# ROHU_014811 – CCT-beta in Labeo rohita [A0A498MN50]

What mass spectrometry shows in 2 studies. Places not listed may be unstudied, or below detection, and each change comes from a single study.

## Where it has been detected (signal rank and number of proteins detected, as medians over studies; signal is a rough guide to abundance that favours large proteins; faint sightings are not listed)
* intestine	rank 490 of 2000 (1 study)
* kidney (Labeo rohita with Edwardsiella tarda)	rank 280 of 660 (1 study)
* kidney	rank 520 of 820 (1 study)